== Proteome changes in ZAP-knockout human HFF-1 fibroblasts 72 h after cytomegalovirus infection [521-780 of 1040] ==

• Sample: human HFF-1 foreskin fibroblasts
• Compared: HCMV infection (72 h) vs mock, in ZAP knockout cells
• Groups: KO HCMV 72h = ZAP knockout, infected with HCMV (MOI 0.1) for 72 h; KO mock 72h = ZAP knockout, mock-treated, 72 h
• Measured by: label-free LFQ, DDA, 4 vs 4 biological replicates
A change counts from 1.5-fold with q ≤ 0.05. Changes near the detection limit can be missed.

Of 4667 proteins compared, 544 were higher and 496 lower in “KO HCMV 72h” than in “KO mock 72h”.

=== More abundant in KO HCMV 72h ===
Medium-chain specific acyl-CoA dehydrogenase, mitochondrial (ACADM): 1.8-fold; Sulfide:quinone oxidoreductase, mitochondrial (SQOR): 1.8-fold; ATP-dependent RNA helicase DDX39A (DDX39A): 1.8-fold; Cleavage and polyadenylation specificity factor subunit 2 (CPSF2): 1.8-fold; E3 ubiquitin-protein ligase RBBP6 (RBBP6): 1.8-fold; Long-chain-fatty-acid--CoA ligase 1 (ACSL1): 1.8-fold; Probable ATP-dependent RNA helicase DDX20 (DDX20): 1.8-fold; Testis-expressed protein 264 (TEX264): 1.8-fold; DNA replication licensing factor MCM3 (MCM3): 1.8-fold; Endonuclease G, mitochondrial (ENDOG): 1.8-fold; Protein PAT1 homolog 1 (PATL1): 1.7-fold; ADP-dependent glucokinase (ADPGK): 1.7-fold; Immunoglobulin superfamily member 8 (IGSF8): 1.7-fold; Torsin-1A (TOR1A): 1.7-fold.
NADH dehydrogenase [ubiquinone] 1 alpha subcomplex assembly factor 2 (NDUFAF2): 1.7-fold; OCIA domain-containing protein 2 (OCIAD2): 1.7-fold; Replication factor C subunit 5 (RFC5): 1.7-fold; REST corepressor 1 (RCOR1): 1.7-fold; SR-related and CTD-associated factor 4 (SCAF4): 1.7-fold; Cyclin-dependent kinase 9 (CDK9): 1.7-fold; Replication protein A 70 kDa DNA-binding subunit (RPA1): 1.7-fold; Tetratricopeptide repeat protein 17 (TTC17): 1.7-fold; pre-mRNA 3' end processing protein WDR33 (WDR33): 1.7-fold; Protein SCO2 homolog, mitochondrial (SCO2): 1.7-fold; Protein RRP5 homolog (PDCD11): 1.7-fold; Large neutral amino acids transporter small subunit 1 (SLC7A5): 1.7-fold; Ceroid-lipofuscinosis neuronal protein 6 (CLN6): 1.7-fold; Citron Rho-interacting kinase (CIT): 1.7-fold.
Ribonuclease P protein subunit p38 (RPP38): 1.7-fold; CDGSH iron-sulfur domain-containing protein 1 (CISD1): 1.7-fold; Melanoma inhibitory activity protein 2 (MIA2): 1.7-fold; Coiled-coil domain-containing protein 134 (CCDC134): 1.7-fold; Alpha-ketoglutarate dehydrogenase component 4 (KGD4): 1.7-fold; Histone deacetylase 2 (HDAC2): 1.7-fold; 3-hydroxyacyl-CoA dehydrogenase type-2 (HSD17B10): 1.7-fold; Nucleolar protein 11 (NOL11): 1.7-fold; 60S ribosome subunit biogenesis protein NIP7 homolog (NIP7): 1.7-fold; Mitochondrial import inner membrane translocase subunit Tim23 (TIMM23/TIMM23B): 1.7-fold; FMR1-interacting protein NUFIP2 (NUFIP2): 1.7-fold; Leucine-rich PPR motif-containing protein, mitochondrial (LRPPRC): 1.7-fold; Mitochondrial import inner membrane translocase subunit Tim21 (TIMM21): 1.7-fold; Sequestosome-1 (SQSTM1): 1.7-fold.
Synemin (SYNM): 1.7-fold; Sterol-4-alpha-carboxylate 3-dehydrogenase, decarboxylating (NSDHL): 1.7-fold; Adenosine 5'-monophosphoramidase HINT2 (HINT2): 1.7-fold; RNA-binding protein 15 (RBM15): 1.7-fold; Protein GPR108 (GPR108): 1.7-fold; Peroxisomal biogenesis factor 3 (PEX3): 1.7-fold; Vacuole membrane protein 1 (VMP1): 1.7-fold; Inositol 1,4,5-trisphosphate receptor-interacting protein (ITPRIP): 1.7-fold; ADP/ATP translocase 3 (SLC25A6): 1.7-fold; Protein OS-9 (OS9): 1.7-fold; Mitochondrial intermembrane space import and assembly protein 40 (CHCHD4): 1.7-fold; WD repeat-containing protein 43 (WDR43): 1.7-fold; Chromodomain-helicase-DNA-binding protein 2 (CHD2): 1.7-fold; RNA-binding protein 4 (RBM4): 1.7-fold.
Small ribosomal subunit protein mS27 (MRPS27): 1.7-fold; Tyrosine-protein phosphatase non-receptor type 1 (PTPN1): 1.7-fold; Cytosolic 5'-nucleotidase 3A (NT5C3A): 1.7-fold; Telomeric repeat-binding factor 2 (TERF2): 1.7-fold; SRA stem-loop-interacting RNA-binding protein, mitochondrial (SLIRP): 1.7-fold; Ankyrin repeat and LEM domain-containing protein 2 (ANKLE2): 1.7-fold; Ran-binding protein 6 (RANBP6): 1.7-fold; U3 small nucleolar RNA-associated protein 4 homolog (UTP4): 1.7-fold; Putative lipid scramblase CLPTM1 (CLPTM1): 1.7-fold; Sterile alpha motif domain-containing protein 9 (SAMD9): 1.7-fold; Lipid scramblase CLPTM1L (CLPTM1L): 1.7-fold; DNA replication licensing factor MCM2 (MCM2): 1.7-fold; E3 ubiquitin/ISG15 ligase TRIM25 (TRIM25): 1.7-fold; Nuclear cap-binding protein subunit 3 (NCBP3): 1.7-fold.
Probable ATP-dependent RNA helicase DHX37 (DHX37): 1.7-fold; Probable RNA-binding protein 19 (RBM19): 1.7-fold; Mediator of RNA polymerase II transcription subunit 16 (MED16): 1.7-fold; Pre-mRNA-splicing factor ISY1 homolog (ISY1): 1.7-fold; 5'-nucleotidase domain-containing protein 3 (NT5DC3): 1.7-fold; Histone H1.0 (H1-0): 1.7-fold; 3-ketodihydrosphingosine reductase (KDSR): 1.7-fold; Flap endonuclease 1 (FEN1): 1.7-fold; Cytochrome c oxidase assembly factor 3 homolog, mitochondrial (COA3): 1.7-fold; DNA replication licensing factor MCM7 (MCM7): 1.7-fold; Phosphatidylglycerophosphatase and protein-tyrosine phosphatase 1 (PTPMT1): 1.7-fold; Ras-related protein Rab-27B (RAB27B): 1.7-fold; ATPase WRNIP1 (WRNIP1): 1.6-fold; Sialidase-1 (NEU1): 1.6-fold.
Cytochrome b-c1 complex subunit 8 (UQCRQ): 1.6-fold; NFU1 iron-sulfur cluster scaffold homolog, mitochondrial (NFU1): 1.6-fold; Single-stranded DNA-binding protein, mitochondrial (SSBP1): 1.6-fold; Starch-binding domain-containing protein 1 (STBD1): 1.6-fold; Ubiquitin-like modifier-activating enzyme 7 (UBA7): 1.6-fold; 2-oxoglutarate dehydrogenase complex component E1 (OGDH): 1.6-fold; Small ribosomal subunit protein mS29 (DAP3): 1.6-fold; Exosome complex component RRP45 (EXOSC9): 1.6-fold; Regulation of nuclear pre-mRNA domain-containing protein 1B (RPRD1B): 1.6-fold; DNA replication licensing factor MCM4 (MCM4): 1.6-fold; Fatty acid CoA ligase Acsl3 (ACSL3): 1.6-fold; Complex I assembly factor TIMMDC1, mitochondrial (TIMMDC1): 1.6-fold; SWI/SNF-related matrix-associated actin-dependent regulator of chromatin subfamily A member 5 (SMARCA5): 1.6-fold; Integrin alpha-5 (ITGA5): 1.6-fold.
Nucleolar complex protein 4 homolog (NOC4L): 1.6-fold; Transmembrane protein 201 (TMEM201): 1.6-fold; E3 ubiquitin-protein ligase BRE1A (RNF20): 1.6-fold; DnaJ homolog subfamily A member 2 (DNAJA2): 1.6-fold; Myb-binding protein 1A (MYBBP1A): 1.6-fold; All-trans-retinol 13,14-reductase (RETSAT): 1.6-fold; Transmembrane protein 41B (TMEM41B): 1.6-fold; Cleavage stimulation factor subunit 3 (CSTF3): 1.6-fold; Annexin A3 (ANXA3): 1.6-fold; Cytochrome c oxidase subunit 4 isoform 1, mitochondrial (COX4I1): 1.6-fold; HEAT repeat-containing protein 1 (HEATR1): 1.6-fold; Solute carrier family 25 member 32 (SLC25A32): 1.6-fold; Exosome complex component RRP4 (EXOSC2): 1.6-fold; Ribosomal RNA-processing protein 7 homolog A (RRP7A): 1.6-fold.
Heat shock protein 75 kDa, mitochondrial (TRAP1): 1.6-fold; Peroxiredoxin-like 2A (PRXL2A): 1.6-fold; KRR1 small subunit processome component homolog (KRR1): 1.6-fold; DNA replication licensing factor MCM5 (MCM5): 1.6-fold; Galectin-8 (LGALS8): 1.6-fold; Dehydrogenase/reductase SDR family member 7 (DHRS7): 1.6-fold; Guanine nucleotide-exchange factor SEC12 (PREB): 1.6-fold; DNA-directed RNA polymerase I subunit RPA49 (POLR1E): 1.6-fold; Thiosulfate sulfurtransferase (TST): 1.6-fold; DNA ligase 4 (LIG4): 1.6-fold; Periodic tryptophan protein 2 homolog (PWP2): 1.6-fold; WD repeat-containing protein 36 (WDR36): 1.6-fold; RNA-binding protein FXR2 (FXR2): 1.6-fold; Small ribosomal subunit protein uS10m (MRPS10): 1.6-fold.
Very long chain fatty acid elongase 1 (ELOVL1): 1.6-fold; Paired amphipathic helix protein Sin3a (SIN3A): 1.6-fold; E3 ubiquitin-protein ligase ZNF598 (ZNF598): 1.6-fold; MICOS complex subunit MIC19 (CHCHD3): 1.6-fold.

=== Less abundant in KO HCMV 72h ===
Catenin alpha-1 (CTNNA1): 1.8-fold; Integrin alpha-V (ITGAV): 1.8-fold; Sorting nexin-17 (SNX17): 1.8-fold; Protein NOXP20 (FAM114A1): 1.8-fold; Serine/threonine-protein phosphatase 2A 56 kDa regulatory subunit epsilon isoform (PPP2R5E): 1.8-fold; Unconventional myosin-Ie (MYO1E): 1.8-fold; Histone-lysine N-methyltransferase SMYD3 (SMYD3): 1.8-fold; E3 ubiquitin-protein ligase CBL (CBL): 1.8-fold; Prolyl endopeptidase FAP (FAP): 1.8-fold; Nicotinate-nucleotide pyrophosphorylase [carboxylating] (QPRT): 1.8-fold; Protein phosphatase 1 regulatory subunit 3D (PPP1R3D): 1.8-fold; Glucosamine 6-phosphate N-acetyltransferase (GNPNAT1): 1.8-fold; Acyl-CoA 6-desaturase (FADS2): 1.8-fold; Dihydropyrimidinase-related protein 3 (DPYSL3): 1.8-fold; Protocadherin gamma-C3 (PCDHGC3): 1.8-fold; Coiled-coil domain-containing protein 25 (CCDC25): 1.8-fold; Septin-2 (SEPTIN2): 1.8-fold; PDZ and LIM domain protein 1 (PDLIM1): 1.8-fold; Septin-11 (SEPTIN11): 1.8-fold; BCL2/adenovirus E1B 19 kDa protein-interacting protein 3-like (BNIP3L): 1.8-fold.
Lipoma-preferred partner (LPP): 1.8-fold; Filamin-A (FLNA): 1.8-fold; Microtubule-associated protein 1B (MAP1B): 1.8-fold; Endophilin-A2 (SH3GL1): 1.8-fold; Glutathione S-transferase Mu 2 (GSTM2): 1.8-fold; N-alpha-acetyltransferase 35, NatC auxiliary subunit (NAA35): 1.8-fold; Fibulin-2 (FBLN2): 1.8-fold; Phosphomannomutase 1 (PMM1): 1.8-fold; LIM and SH3 domain protein 1 (LASP1): 1.8-fold; Adenylyl cyclase-associated protein 2 (CAP2): 1.8-fold; Ethanolamine-phosphate cytidylyltransferase (PCYT2): 1.8-fold; Protein enabled homolog (ENAH): 1.8-fold; Receptor-type tyrosine-protein phosphatase kappa (PTPRK): 1.8-fold; WD repeat domain phosphoinositide-interacting protein 1 (WIPI1): 1.8-fold; Nucleus accumbens-associated protein 1 (NACC1): 1.8-fold; Septin-9 (SEPTIN9): 1.8-fold; Mitogen-activated protein kinase 3 (MAPK3): 1.8-fold; Four and a half LIM domains protein 3 (FHL3): 1.8-fold; Tubulin alpha-1A chain (TUBA1A/TUBA3D/TUBA3C/…): 1.8-fold; KN motif and ankyrin repeat domain-containing protein 2 (KANK2): 1.8-fold.
Cdc42 effector protein 2 (CDC42EP2): 1.8-fold; Raftlin (RFTN1): 1.8-fold; Prolow-density lipoprotein receptor-related protein 1 (LRP1): 1.8-fold; TBC1 domain family member 4 (TBC1D4): 1.8-fold; Scaffold protein ILK (ILK): 1.8-fold; Protein kinase C alpha type (PRKCA): 1.8-fold; Centrosomal protein of 170 kDa protein B (CEP170B): 1.8-fold; Anoctamin-6 (ANO6): 1.8-fold; Myosin light polypeptide 6 (MYL6): 1.8-fold; Paired mesoderm homeobox protein 1 (PRRX1): 1.8-fold; Nuclear factor 1 X-type (NFIX): 1.8-fold; Myosin-9 (MYH9): 1.8-fold; Major vault protein (MVP): 1.8-fold; Cyclin-dependent kinase inhibitor 1 (CDKN1A): 1.8-fold; Myosin-10 (MYH10): 1.8-fold; Leupaxin (LPXN): 1.8-fold; BAG family molecular chaperone regulator 2 (BAG2): 1.8-fold; Serine/threonine-protein phosphatase 6 regulatory subunit 2 (PPP6R2): 1.8-fold; Plexin-D1 (PLXND1): 1.8-fold; Patatin-like phospholipase domain-containing protein 6 (PNPLA6): 1.8-fold.
Ras-related protein M-Ras (MRAS): 1.8-fold; Coactosin-like protein (COTL1): 1.8-fold; Ankyrin repeat and MYND domain-containing protein 2 (ANKMY2): 1.8-fold; Fibroblast growth factor receptor 1 (FGFR1): 1.8-fold; Melanoma-associated antigen D1 (MAGED1): 1.8-fold; Protein tweety homolog 3 (TTYH3): 1.8-fold; Mothers against decapentaplegic homolog 3 (SMAD3): 1.8-fold; Mitogen-activated protein kinase kinase kinase 20 (MAP3K20): 1.8-fold; SAM and SH3 domain-containing protein 1 (SASH1): 1.8-fold; Branched-chain-amino-acid aminotransferase, cytosolic (BCAT1): 1.7-fold; Delta-aminolevulinic acid dehydratase (ALAD): 1.7-fold; SHC-transforming protein 1 (SHC1): 1.7-fold; Glutathione S-transferase P (GSTP1): 1.7-fold; Talin-1 (TLN1): 1.7-fold; Probable bifunctional dTTP/UTP pyrophosphatase/methyltransferase protein (ASMTL): 1.7-fold; Nexilin (NEXN): 1.7-fold; Galectin-3 (LGALS3): 1.7-fold; Copine-1 (CPNE1): 1.7-fold; Schlafen family member 5 (SLFN5): 1.7-fold; Golgi-associated plant pathogenesis-related protein 1 (GLIPR2): 1.7-fold.
Sushi domain-containing protein 2 (SUSD2): 1.7-fold; Alpha-actinin-1 (ACTN1): 1.7-fold; Neurogenic locus notch homolog protein 2 (NOTCH2): 1.7-fold; Ras GTPase-activating protein 3 (RASA3): 1.7-fold; CD99 antigen (CD99): 1.7-fold; Ubiquitin domain-containing protein UBFD1 (UBFD1): 1.7-fold; Superkiller complex protein 2 (SKIC2): 1.7-fold; Vasodilator-stimulated phosphoprotein (VASP): 1.7-fold; Catenin beta-1 (CTNNB1): 1.7-fold; Ras-related protein R-Ras2 (RRAS2): 1.7-fold; C-type mannose receptor 2 (MRC2): 1.7-fold; Cdc42 effector protein 4 (CDC42EP4): 1.7-fold; Stimulator of interferon genes protein (STING1): 1.7-fold; Phosphatidylinositol 4-phosphate 5-kinase type-1 gamma (PIP5K1C): 1.7-fold; Heat shock protein beta-1 (HSPB1): 1.7-fold; Myotubularin-related protein 10 (MTMR10): 1.7-fold; Multidrug resistance-associated protein 1 (ABCC1): 1.7-fold; Annexin A11 (ANXA11): 1.7-fold; Histone H3.2 (H3C15/H3C1/H3-4): 1.7-fold; Protein eva-1 homolog B (EVA1B): 1.7-fold.
Triple functional domain protein (TRIO): 1.7-fold; Phosphatidylinositol 3,4,5-trisphosphate 5-phosphatase 2 (INPPL1): 1.7-fold; Inositol polyphosphate 5-phosphatase K (INPP5K): 1.7-fold; Contactin-associated protein 1 (CNTNAP1): 1.7-fold; Extracellular superoxide dismutase [Cu-Zn] (SOD3): 1.7-fold; SEC14-like protein 2 (SEC14L2): 1.7-fold; Glycosyltransferase 8 domain-containing protein 2 (GLT8D2): 1.7-fold; Protein MEMO1 (MEMO1): 1.7-fold; Prostaglandin reductase 3 (PTGR3): 1.7-fold; Protein Niban 2 (NIBAN2): 1.7-fold; Leucine zipper transcription factor-like protein 1 (LZTFL1): 1.7-fold; ADP-ribosylation factor-like protein 3 (ARL3): 1.7-fold; Myosin regulatory light chain 12A (MYL12A): 1.7-fold; Neuropilin-1 (NRP1): 1.7-fold; Perilipin-3 (PLIN3): 1.7-fold; Ankyrin-1 (ANK1): 1.7-fold; Calcium-regulated heat-stable protein 1 (CARHSP1): 1.7-fold; Cadherin-2 (CDH2): 1.7-fold; UV excision repair protein RAD23 homolog B (RAD23B): 1.7-fold; [F-actin]-monooxygenase MICAL1 (MICAL1): 1.7-fold.
Biliverdin reductase A (BLVRA): 1.7-fold; Interleukin-6 receptor subunit beta (IL6ST): 1.7-fold; FHF complex subunit HOOK interacting protein 2A (FHIP2A): 1.7-fold; Unconventional myosin-Id (MYO1D): 1.7-fold; Guanine nucleotide-binding protein subunit alpha-11 (GNA11): 1.7-fold; Growth arrest-specific protein 6 (GAS6): 1.7-fold; Signal-induced proliferation-associated 1-like protein 1 (SIPA1L1): 1.7-fold; Calponin-3 (CNN3): 1.7-fold; Triokinase/FMN cyclase (TKFC): 1.7-fold; WD repeat-containing protein 1 (WDR1): 1.7-fold.